Homo sapiens EPHB4 (Ephrin type-B receptor 4) (entries 1 to 186 of 372)

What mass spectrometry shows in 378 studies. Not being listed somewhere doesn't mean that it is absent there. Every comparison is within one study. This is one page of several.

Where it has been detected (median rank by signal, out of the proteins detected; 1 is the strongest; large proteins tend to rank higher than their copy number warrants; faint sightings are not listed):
* amniotic fluid; rank 430 of 1700 (2 studies, 420 to 440)
* urine; rank 420 of 1100 (11 studies, middle half 290 to 440)
* Huh7 cells (Homo sapiens with SARS coronavirus); rank 1200 of 6500 (1 study)
* dermal microvascular endothelial cells; rank 1300 of 6700 (2 studies, 140 to 2500)
* colon cancer cells; rank 1400 of 6100 (1 study)
* ARPE-19 cells; rank 1600 of 6600 (2 studies, 1100 to 2100)
* AGS cells; rank 1500 of 5200 (2 studies, 1200 to 1700)
* occipital cortex; rank 1300 of 3800 (1 study)
* Huh7 cells (Homo sapiens with Severe acute respiratory syndrome coronavirus 2); rank 2000 of 7600 (1 study)
* dermal lymphatic endothelial cells; rank 1500 of 4600 (1 study)
* GP2d cells; rank 1800 of 6200 (1 study)
* parietal cortex; rank 1500 of 3700 (1 study)
* hESC-derived organoids; rank 2000 of 7200 (1 study)
* brain microvascular endothelial cells; rank 1700 of 4900 (5 studies, 1400 to 2600)
* astrocytes; rank 1200 of 2400 (1 study)
* tumor; rank 2000 of 6200 (1 study)
* N/TERT-1 keratinocytes; rank 2100 of 6900 (1 study)
* OE33 cells; rank 1900 of 5500 (1 study)
* A673 cells; rank 2100 of 6300 (1 study)
* VL-17A cells; rank 2100 of 6100 (1 study)
* MEG-01 cells; rank 2300 of 7400 (1 study)
* Huh7 cells (Homo sapiens with MERS coronavirus); rank 2200 of 6900 (1 study)
* 22Rv1 cells; rank 2000 of 5500 (4 studies, 1800 to 3500)
* aortic endothelial cells; rank 2200 of 6100 (2 studies, 1500 to 2900)
* blood outgrowth endothelial cells; rank 2600 of 8300 (1 study)
* Hs 578T cells; rank 2200 of 5800 (1 study)
* jejunal enteroids; rank 2400 of 6700 (1 study)
* liver endothelial cells; rank 2700 of 8400 (1 study)
* colorectal tumor; rank 2700 of 8000 (2 studies, 940 to 4400)
* NALM-6 cells; rank 2700 of 8100 (1 study)
* cardiac endothelial cells; rank 2800 of 8400 (1 study)
* LS180 cells; rank 3200 of 11000 (1 study)
* glioma stem cells; rank 2900 of 8500 (2 studies, 1100 to 4700)
* Ewing sarcoma xenograft tumors (Homo sapiens with Mus musculus); rank 2400 of 5600 (1 study)
* endothelial colony forming cells; rank 2900 of 8300 (1 study)
* lung endothelial cells; rank 3000 of 8500 (1 study)
* brainstem organoids; rank 1800 of 3000 (1 study)
* MCF-7 cells; rank 2600 of 6500 (18 studies, middle half 2400 to 3400)
* kidney endothelial cells; rank 3000 of 8500 (1 study)
* Huh7 cells; rank 2800 of 7500 (8 studies, middle half 1900 to 3600)
* granulosa cells; rank 2200 of 4600 (1 study)
* HT-29 cells; rank 3000 of 8300 (4 studies, 1200 to 3600)
* pancreas; rank 2600 of 6200 (1 study)
* Merkel cell carcinoma xenograft tumor (Homo sapiens with Mus musculus); rank 3400 of 11000 (1 study)
* MCF7 and T47D cells; rank 2900 of 7400 (1 study)
* liver sinusoidal endothelial cells; rank 2800 of 6800 (1 study)
* brain endothelial cells; rank 3100 of 8500 (1 study)
* thoracic aorta; rank 2800 of 6800 (1 study)
* BT-549 cells; rank 2900 of 7200 (2 studies, 2800 to 3000)
* MCF10A cells; rank 2900 of 7200 (5 studies, 1800 to 4200)
* NCI-H1975 cells; rank 1900 of 3000 (1 study)
* gastric cancer cell lines; rank 3000 of 7500 (1 study)
* patient-derived tumoroids; rank 2900 of 6600 (1 study)
* Flp-In T-REx 293 cells; rank 3200 of 8300 (1 study)
* enteroids; rank 2800 of 6300 (1 study)
* EA.hy926 cells; rank 3200 of 7900 (2 studies, 2400 to 4000)
* internal thoracic artery endothelial cells; rank 2000 of 3000 (1 study)
* HUVEC; rank 2900 of 6300 (6 studies, 1100 to 3900)
* HepG2 cells; rank 3200 of 7400 (14 studies, middle half 2800 to 3600)
* proximal tubular epithelial cells; rank 2900 of 6400 (1 study)
* KBM-7 cells; rank 3200 of 7500 (1 study)
* adrenal gland; rank 3100 of 6900 (2 studies, 2100 to 4200)
* 293T cells (Homo sapiens with Severe acute respiratory syndrome coronavirus 2); rank 3300 of 7600 (1 study)
* colorectal adenoma; rank 3000 of 6300 (2 studies, 1500 to 4400)
* 293T cells; rank 3300 of 7600 (1 study)
* T-REx-293 cells; rank 3600 of 8900 (1 study)
* KM12SM cells; rank 3100 of 6700 (1 study)
* induced hepatocytes; rank 2900 of 5900 (1 study)
* EBC-1 cells; rank 3200 of 7100 (1 study)
* U937 cells; rank 2600 of 4400 (1 study)
* liver; rank 3000 of 6100 (3 studies, 2700 to 3900)
* NT2-D1 cells; rank 2700 of 4800 (1 study)
* iPSC-derived cardioids; rank 2700 of 4600 (1 study)
* K029A cells; rank 3100 of 6300 (1 study)
* IMR-90 cells; rank 3400 of 7500 (1 study)
* LNCaP AI cells; rank 3300 of 6700 (1 study)
* cultured adipocytes; rank 3100 of 6000 (1 study)
* A549 cells (Homo sapiens with Simian adenovirus Y25 with Severe acute respiratory syndrome coronavirus 2); rank 3200 of 6400 (1 study)
* SK-MEL-28 cells; rank 4200 of 11000 (1 study)
* induced pluripotent stem cells; rank 3600 of 7800 (12 studies, middle half 3400 to 3800)
* umbilical vein endothelial cells; rank 3100 of 5900 (3 studies, 2800 to 3600)
* anterior lens capsule; rank 3000 of 5500 (1 study)
* SW480 cells; rank 3400 of 6700 (4 studies, 2600 to 3900)
* endothelial cells; rank 2700 of 4300 (1 study)
* prostate cancer organoids; rank 3500 of 7100 (1 study)
* H1299 cells; rank 3600 of 7500 (2 studies, 2800 to 4300)
* MIA PaCa-2 cells; rank 3600 of 7800 (2 studies, 3200 to 4000)
* COR-L24 cells; rank 3800 of 8500 (1 study)
* NB1 cells; rank 3800 of 8300 (2 studies, 3300 to 4300)
* embryoid bodies; rank 3600 of 7200 (1 study)
* breast tumor; rank 3100 of 5400 (2 studies, 2000 to 4200)
* lentoid bodies; rank 4000 of 8700 (1 study)
* prostate cancer cells; rank 3900 of 8400 (2 studies, 3000 to 4800)
* 1321N1 cells; rank 4400 of 11000 (1 study)
* foreskin fibroblasts; rank 3700 of 7200 (1 study)
* breast; rank 3700 of 7300 (1 study)
* K562 cells; rank 3700 of 7300 (11 studies, middle half 3300 to 4600)
* KM12 cells; rank 3600 of 6700 (1 study)
* T47D cells; rank 3700 of 6900 (1 study)
* KM12C cells; rank 3600 of 6800 (1 study)
* A549 cells (Homo sapiens with Influenza A virus); rank 4200 of 8800 (2 studies, 3200 to 5100)
* SCC13 cells; rank 2900 of 4400 (1 study)
* giant cell tumor of bone cells; rank 3800 of 7000 (1 study)
* dermal fibroblasts; rank 3600 of 6400 (3 studies, 1800 to 4400)
* jejunal mucosa; rank 3600 of 6400 (1 study)
* KM12L4a cells; rank 3400 of 5600 (1 study)
* HMC3 cells; rank 4000 of 8100 (2 studies, 2700 to 5400)
* LX-2 cells; rank 3800 of 7300 (2 studies, 3700 to 4000)
* SUM159PT cells; rank 3800 of 7200 (1 study)
* A549-hACE2 cells (Homo sapiens with Severe acute respiratory syndrome coronavirus 2); rank 3700 of 6700 (1 study)
* SW1463 cells; rank 4200 of 8600 (1 study)
* SH-SY5Y cells; rank 4300 of 8700 (5 studies, 200 to 6600)
* A549-hACE2 cells; rank 3800 of 6700 (1 study)
* bile duct; rank 3100 of 4600 (1 study)
* MDA-MB-468 cells; rank 4800 of 11000 (1 study)
* Ewing sarcoma cells; rank 3900 of 7300 (1 study)
* H9 embryonic stem cells; rank 3100 of 4600 (1 study)
* BT-474 cells; rank 4200 of 8000 (2 studies, 4100 to 4200)
* DLD-1 cells; rank 4400 of 8900 (3 studies, 4300 to 6200)
* iPSC-derived endothelial cells; rank 3800 of 6700 (1 study)
* PEO1 cells; rank 3700 of 6300 (1 study)
* KCNR cells; rank 4400 of 8700 (1 study)
* NCI-H1568 cells; rank 4000 of 7200 (1 study)
* head and neck squamous cell carcinoma tumor; rank 4500 of 9200 (1 study)
* skeletal muscle; rank 3300 of 5100 (1 study)
* MDA-MB-231 cells; rank 3900 of 7000 (7 studies, 890 to 6200)
* colon organoids; rank 4100 of 7500 (1 study)
* A549 cells; rank 4000 of 7300 (14 studies, middle half 3900 to 4500)
* organotypic epidermis; rank 3900 of 6700 (1 study)
* IGROV1 cells; rank 3400 of 5200 (1 study)
* pancreatic stroma; rank 3500 of 5300 (1 study)
* fibroblasts; rank 4100 of 7500 (2 studies, 3700 to 4500)
* LS174T cells; rank 3700 of 6000 (1 study)
* jejunal enterocytes; rank 3800 of 6200 (1 study)
* SU.86.86 cells; rank 4300 of 7900 (1 study)
* articular chondrocytes; rank 4100 of 7200 (1 study)
* lung; rank 4300 of 7800 (2 studies, 2200 to 6300)
* iPSC-derived cardiomyocytes; rank 5100 of 11000 (1 study)
* H441 cells; rank 4300 of 7700 (2 studies, 4100 to 4500)
* skin tumor; rank 3900 of 6500 (1 study)
* MEL202 R625G-DEG cells; rank 4300 of 7900 (1 study)
* intestinal epithelial cell monolayers; rank 3600 of 5500 (1 study)
* HEK293 cells; rank 4400 of 7900 (12 studies, middle half 3700 to 4500)
* cancer cell lines; rank 4200 of 7300 (1 study)
* embryonic stem cells; rank 4200 of 7200 (5 studies, 2600 to 4600)
* kidney tubules; rank 3500 of 5000 (1 study)
* hTERT RPE-1 cells; rank 4400 of 7800 (2 studies, 3900 to 4900)
* retinal pigment epithelium; rank 4200 of 7100 (1 study)
* D283 Med cells; rank 4800 of 9600 (1 study)
* PC-3 cells; rank 4300 of 7500 (3 studies, 4300 to 4800)
* GAMG cells; rank 4200 of 7000 (2 studies, 4000 to 4400)
* U2OS cells; rank 4400 of 7500 (8 studies, middle half 4100 to 4500)
* kidney tubulointerstitium; rank 4200 of 6800 (1 study)
* exocrine pancreas parenchyma; rank 3900 of 5900 (1 study)
* OVCAR-8 cells; rank 4100 of 6600 (1 study)
* PANC-1 cells; rank 4400 of 7500 (4 studies, 3300 to 5200)
* Hep3B2.1-7 cells; rank 4200 of 6600 (1 study)
* cervical squamous cell carcinoma cells; rank 4100 of 6300 (1 study)
* trophectoderm-like cells; rank 4800 of 8600 (1 study)
* HCT116 cells; rank 4700 of 8100 (8 studies, middle half 3700 to 5300)
* HT-1080 cells; rank 4800 of 8500 (2 studies, 4600 to 5000)
* midbrain organoids; rank 4100 of 6300 (1 study)
* HAP1 cells; rank 4400 of 7100 (3 studies, 4000 to 5100)
* liver metastasis; rank 4400 of 7000 (1 study)
* fibroblasts (Homo sapiens with Murine respirovirus); rank 4500 of 7300 (1 study)
* LM2 cells; rank 4500 of 7400 (1 study)
* kidney cortex; rank 4200 of 6200 (1 study)
* LNCaP cells; rank 4500 of 6700 (3 studies, 4000 to 4500)
* Calu-3 cells; rank 4700 of 7400 (1 study)
* RKO cells; rank 4700 of 7300 (3 studies, 2400 to 4800)
* choroid plexus organoids; rank 4400 of 6300 (1 study)
* melanoma; rank 4800 of 7400 (2 studies, 4500 to 5100)
* metastatic pancreatic ductal adenocarcinoma tumor; rank 4700 of 7000 (1 study)
* placenta barrier model; rank 4700 of 7000 (1 study)
* Caco-2 cells; rank 4900 of 7400 (1 study)
* HEK293T cells; rank 4900 of 7600 (5 studies, 1900 to 6300)
* HaCaT cells; rank 5400 of 9000 (2 studies, 5300 to 5500)
* Caco-2 cells (Homo sapiens with Severe acute respiratory syndrome coronavirus 2); rank 4900 of 7400 (1 study)
* osteosarcoma cells; rank 4800 of 7100 (1 study)
* cultured cancer cells; rank 5200 of 8300 (1 study)
* OV231 cells; rank 4900 of 7200 (1 study)
* cholangiocytes; rank 5000 of 7500 (1 study)
* valve interstitial cells; rank 5100 of 7600 (1 study)
* Mast97 cells; rank 5500 of 8700 (1 study)
* Calu-3 cells (Homo sapiens with Severe acute respiratory syndrome coronavirus 2); rank 5100 of 7400 (1 study)
* MAST109 cells; rank 5500 of 8700 (1 study)